**ybfE – Uncharacterized protein YbfE, Escherichia coli**

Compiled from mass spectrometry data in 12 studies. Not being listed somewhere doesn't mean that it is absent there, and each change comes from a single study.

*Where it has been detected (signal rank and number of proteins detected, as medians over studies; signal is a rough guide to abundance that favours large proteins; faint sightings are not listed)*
• cultured cells (Escherichia coli with Eggerthella lenta) | #610 of 1300 (1 study)
• cultured cells | #1300 of 2200 (8 studies, middle half 1200 to 1500)
• biofilm | #1600 of 2500 (1 study)

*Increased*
• extraintestinal pathogenic Escherichia coli strain UTI89 grown in LB to mid-log phase; miaA deletion vs wild type: 1.5× (n=3)
• Escherichia coli ATCC 25922 grown to early stationary phase in Mueller-Hinton broth; nitroxoline-resistant mutant M10 vs wild type: 1.5× (n=4)

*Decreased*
• Escherichia coli K-12 cells; valine added vs no addition, editing-deficient IleRS: 1.5× (n=4)